Title: Protein content of untreated human HAP1 cells lacking TAP1 (rows 1–283 of 8499)

HAP1 is a near-haploid human leukaemia-derived cell line. TAP1 is one of the two subunits of the transporter associated with antigen processing, which pumps proteasome-generated peptides from the cytosol into the endoplasmic reticulum for loading onto HLA class I molecules. These TAP1 knockout cells were grown without cytokine and analysed as whole-cell lysates.

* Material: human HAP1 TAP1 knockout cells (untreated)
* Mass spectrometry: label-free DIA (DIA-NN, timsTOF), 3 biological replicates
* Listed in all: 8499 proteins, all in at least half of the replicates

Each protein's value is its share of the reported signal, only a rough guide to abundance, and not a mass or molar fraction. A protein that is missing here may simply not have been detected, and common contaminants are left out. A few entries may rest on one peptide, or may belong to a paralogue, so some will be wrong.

H2AC18 [Q6FI13]: 16000 ppm; H2AC21 [Q8IUE6]: 16000 ppm; ACTG1 [P63261]: 11000 ppm; H4C1 [P62805]: 11000 ppm; H2BC4 [P62807]: 11000 ppm; HSP90AB1 [P08238]: 6900 ppm; TUBA1C [Q9BQE3]: 6300 ppm; H3-7 [Q5TEC6]: 6000 ppm; H1-4 [P10412]: 5000 ppm; TRAP1 [Q12931]: 4800 ppm; PKM [P14618]: 4800 ppm; MIF [P14174]: 4400 ppm; TUBB4B [P68371]: 3900 ppm.
HSPA8 [P11142]: 3500 ppm; TUBB [P07437]: 3500 ppm; SLC25A6 [P12236]: 3400 ppm; RPS27A [P62979]: 3400 ppm; PGK1 [P00558]: 3300 ppm; LDHB [P07195]: 3100 ppm; EEF1A2 [Q05639]: 2900 ppm; HSPD1 [P10809]: 2900 ppm; HSPA5 [P11021]: 2800 ppm; HSPE1 [P61604]: 2600 ppm; UCHL1 [P09936]: 2500 ppm; EEF2 [P13639]: 2400 ppm; GAPDH [P04406]: 2300 ppm.
ENO1 [P06733]: 2300 ppm; ILF2 [Q12905]: 2200 ppm; HNRNPA3 [P51991]: 2100 ppm; HSPA1A/HSPA1B [P0DMV8]: 2100 ppm; RPL4 [P36578]: 2000 ppm; LMNB1 [P20700]: 2000 ppm; RAN [P62826]: 2000 ppm; ALDOA [P04075]: 2000 ppm; AHCY [P23526]: 2000 ppm; YWHAE [P62258]: 2000 ppm; HSP90AA1 [P07900]: 2000 ppm; PPIB [P23284]: 1900 ppm; HNRNPC [P07910]: 1900 ppm.
MYH9 [P35579]: 1900 ppm; MDH2 [P40926]: 1900 ppm; HNRNPH1 [P31943]: 1800 ppm; HNRNPK [P61978]: 1800 ppm; TPI1 [P60174]: 1800 ppm; LDHA [P00338]: 1800 ppm; NCL [P19338]: 1700 ppm; NPM1 [P06748]: 1700 ppm; HNRNPA2B1 [P22626]: 1700 ppm; EIF4A1 [P60842]: 1700 ppm; HNRNPA1 [P09651]: 1700 ppm; PPIA [P62937]: 1700 ppm; TUBB4A [P04350]: 1700 ppm.
RPS4X [P62701]: 1700 ppm; GSTP1 [P09211]: 1700 ppm; NME2 [P22392]: 1700 ppm; ACTBL2 [Q562R1]: 1600 ppm; RPS9 [P46781]: 1600 ppm; RPL23A [P62750]: 1600 ppm; NONO [Q15233]: 1600 ppm; ILF3 [Q12906]: 1600 ppm; PCNA [P12004]: 1600 ppm; CCT5 [P48643]: 1600 ppm; PCBP2 [Q15366]: 1500 ppm; RPS18 [P62269]: 1500 ppm; PFN1 [P07737]: 1500 ppm.
RPS6 [P62753]: 1400 ppm; ATP5F1B [P06576]: 1400 ppm; SNRNP70 [P08621]: 1400 ppm; RPS27 [P42677]: 1300 ppm; RPL7 [P18124]: 1300 ppm; DDX5 [P17844]: 1300 ppm; RPS3 [P23396]: 1300 ppm; HNRNPU [Q00839]: 1200 ppm; RPL10 [P27635]: 1200 ppm; RPSA [P08865]: 1200 ppm; HSP90B1 [P14625]: 1200 ppm; RPL7A [P62424]: 1200 ppm; ACOT7 [O00154]: 1200 ppm.
RPS16 [P62249]: 1200 ppm; RPLP0 [P05388]: 1200 ppm; PDIA3 [P30101]: 1200 ppm; CALR [P27797]: 1200 ppm; MSN [P26038]: 1200 ppm; RPS14 [P62263]: 1200 ppm; RPL18 [Q07020]: 1200 ppm; TCP1 [P17987]: 1200 ppm; CCT7 [Q99832]: 1200 ppm; DHX9 [Q08211]: 1200 ppm; RPS2 [P15880]: 1200 ppm; STRBP [Q96SI9]: 1100 ppm; HNRNPM [P52272]: 1100 ppm.
RACK1 [P63244]: 1100 ppm; PTBP1 [P26599]: 1100 ppm; RPS15A [P62244]: 1100 ppm; FKBP4 [Q02790]: 1100 ppm; TKT [P29401]: 1100 ppm; PCBP1 [Q15365]: 1100 ppm; CCT6A [P40227]: 1100 ppm; CCT4 [P50991]: 1100 ppm; GDI2 [P50395]: 1100 ppm; XRCC6 [P12956]: 1100 ppm; RPS25 [P62851]: 1100 ppm; RPL30 [P62888]: 1100 ppm; EEF1G [P26641]: 1100 ppm.
PTMA [P06454]: 1100 ppm; RPL13 [P26373]: 1100 ppm; MACROH2A1 [O75367]: 1100 ppm; PHB2 [Q99623]: 1100 ppm; PRDX1 [Q06830]: 1000 ppm; RBBP7 [Q16576]: 1000 ppm; RPL35A [P18077]: 1000 ppm; EEF1A1/EEF1A1P5 [P68104]: 1000 ppm; SRSF1 [Q07955]: 1000 ppm; TUBA4A [P68366]: 1000 ppm; FLNA [P21333]: 1000 ppm; HNRNPD [Q14103]: 1000 ppm; PHGDH [O43175]: 1000 ppm.
ATP5F1A [P25705]: 1000 ppm; RPS11 [P62280]: 1000 ppm; SNRPD2 [P62316]: 1000 ppm; DDX21 [Q9NR30]: 990 ppm; RPL24 [P83731]: 990 ppm; VIM [P08670]: 980 ppm; RPL35 [P42766]: 980 ppm; PABPC1 [P11940]: 970 ppm; RPLP2 [P05387]: 970 ppm; RPS19 [P39019]: 960 ppm; ARHGDIA [P52565]: 950 ppm; RPS28 [P62857]: 940 ppm; HSPA9 [P38646]: 940 ppm.
PGAM1 [P18669]: 940 ppm; PRDX2 [P32119]: 940 ppm; BSG [P35613]: 940 ppm; RPL34 [P49207]: 930 ppm; PEBP1 [P30086]: 930 ppm; RBMX [P38159]: 920 ppm; YBX1 [P67809]: 920 ppm; CCT8 [P50990]: 920 ppm; HNRNPL [P14866]: 920 ppm; RPL27 [P61353]: 910 ppm; RPS7 [P62081]: 910 ppm; RPL27A [P46776]: 910 ppm; YWHAZ [P63104]: 910 ppm.
RPL8 [P62917]: 910 ppm; RPL12 [P30050]: 900 ppm; RPL26L1 [Q9UNX3]: 890 ppm; H2BC20P/H2BC19P [Q6DN03]: 890 ppm; CFL1 [P23528]: 890 ppm; VDAC2 [P45880]: 890 ppm; HSPB1 [P04792]: 890 ppm; RPL10A [P62906]: 880 ppm; ANXA2 [P07355]: 880 ppm; CCT3 [P49368]: 860 ppm; HSP90AB2P [Q58FF8]: 860 ppm; RPS12 [P25398]: 860 ppm; RPS3A [P61247]: 860 ppm.
ARF1 [P84077]: 860 ppm; VCP [P55072]: 850 ppm; SNRPB [P14678]: 850 ppm; PPA1 [Q15181]: 840 ppm; ASNS [P08243]: 840 ppm; SLC25A3 [Q00325]: 840 ppm; IDH2 [P48735]: 840 ppm; GPI [P06744]: 840 ppm; DDT [P30046]: 830 ppm; RPL3 [P39023]: 830 ppm; RPS21 [P63220]: 830 ppm; HMGB1 [P09429]: 820 ppm; KPNA2 [P52292]: 820 ppm.
MATR3 [P43243]: 820 ppm; DDX39B [Q13838]: 820 ppm; VDAC1 [P21796]: 810 ppm; EIF5A [P63241]: 810 ppm; SFPQ [P23246]: 810 ppm; LYN [P07948]: 800 ppm; RPL15 [P61313]: 800 ppm; RPS10 [P46783]: 800 ppm; RPL14 [P50914]: 800 ppm; RPS5 [P46782]: 790 ppm; NUDC [Q9Y266]: 790 ppm; RBBP4 [Q09028]: 790 ppm; EEF1D [P29692]: 780 ppm.
XRCC5 [P13010]: 780 ppm; RPS13 [P62277]: 780 ppm; RPL6 [Q02878]: 780 ppm; RCC2 [Q9P258]: 770 ppm; RPL31 [P62899]: 770 ppm; IMPDH2 [P12268]: 770 ppm; STIP1 [P31948]: 760 ppm; RPS8 [P62241]: 760 ppm; TUBB2B [Q9BVA1]: 750 ppm; RAB15 [P59190]: 750 ppm; STMN1 [P16949]: 750 ppm; TPM4 [P67936]: 750 ppm; FASN [P49327]: 750 ppm.
ANXA5 [P08758]: 740 ppm; ATP5MG [O75964]: 740 ppm; STMN2 [Q93045]: 740 ppm; EIF3H [O15372]: 740 ppm; HNRNPDL [O14979]: 730 ppm; H2AZ1/H2AZ2 [P0C0S5]: 720 ppm; CSE1L [P55060]: 720 ppm; SRSF2 [Q01130]: 720 ppm; PSMA4 [P25789]: 710 ppm; PPP1CB [P62140]: 710 ppm; CAPRIN1 [Q14444]: 710 ppm; RPL19 [P84098]: 710 ppm; CALM1/CALM2/CALM3 [P0DP23]: 710 ppm.
CKB [P12277]: 700 ppm; RAB7A [P51149]: 700 ppm; KHSRP [Q92945]: 700 ppm; H1-2 [P16403]: 700 ppm; TOP2A [P11388]: 690 ppm; CCT2 [P78371]: 690 ppm; PAFAH1B2 [P68402]: 690 ppm; GLO1 [Q04760]: 680 ppm; RBM3 [P98179]: 680 ppm; CANX [P27824]: 670 ppm; EIF4B [P23588]: 670 ppm; RPL5 [P46777]: 670 ppm; APRT [P07741]: 670 ppm.
RPL28 [P46779]: 670 ppm; TRIM28 [Q13263]: 670 ppm; RUVBL1 [Q9Y265]: 670 ppm; TAGLN2 [P37802]: 670 ppm; SHMT2 [P34897]: 660 ppm; FUS [P35637]: 660 ppm; EIF3C [Q99613]: 660 ppm; MCM2 [P49736]: 660 ppm; PDIA4 [P13667]: 650 ppm; PTGES3 [Q15185]: 650 ppm; NASP [P49321]: 650 ppm; HSPH1 [Q92598]: 650 ppm; PRDX3 [P30048]: 650 ppm.
RHOA [P61586]: 650 ppm; RPS20 [P60866]: 650 ppm; CAPZA1 [P52907]: 650 ppm; PARP1 [P09874]: 640 ppm; MCM3 [P25205]: 640 ppm; PAICS [P22234]: 640 ppm; DHX15 [O43143]: 630 ppm; RPN1 [P04843]: 630 ppm; DBN1 [Q16643]: 630 ppm; MTHFD1 [P11586]: 630 ppm; PDIA6 [Q15084]: 630 ppm; RPS29 [P62273]: 630 ppm; PRDX6 [P30041]: 630 ppm.
PHB1 [P35232]: 630 ppm; RPL36 [Q9Y3U8]: 630 ppm; SYNCRIP [O60506]: 620 ppm; DUT [P33316]: 620 ppm; FARSB [Q9NSD9]: 620 ppm; UBE2N [P61088]: 620 ppm; PYGL [P06737]: 620 ppm; PGRMC1 [O00264]: 620 ppm; RPS23 [P62266]: 620 ppm; CS [O75390]: 610 ppm; TUFM [P49411]: 610 ppm; SRSF3 [P84103]: 610 ppm; EIF4G1 [Q04637]: 610 ppm.
GSTO1 [P78417]: 600 ppm; NARS1 [O43776]: 600 ppm; SOD1 [P00441]: 600 ppm; MAGOHB [Q96A72]: 600 ppm; PARK7 [Q99497]: 600 ppm; YWHAQ [P27348]: 600 ppm; SRSF7 [Q16629]: 600 ppm; RAB11B [Q15907]: 590 ppm; RPL17 [P18621]: 590 ppm; CUTA [O60888]: 590 ppm; HNRNPH3 [P31942]: 590 ppm; PA2G4 [Q9UQ80]: 590 ppm; CLNS1A [P54105]: 590 ppm.
NACA [E9PAV3]: 590 ppm; PRKDC [P78527]: 580 ppm; ERP29 [P30040]: 580 ppm; RPL18A [Q02543]: 580 ppm; PSAT1 [Q9Y617]: 580 ppm; FAU [P62861]: 580 ppm; ESD [P10768]: 580 ppm; DDX3X [O00571]: 570 ppm; SSRP1 [Q08945]: 570 ppm; LRPPRC [P42704]: 570 ppm.

Histones, actin, tubulins, heat shock proteins and glycolytic enzymes dominate the top of the list, as in other proliferating cultured cells.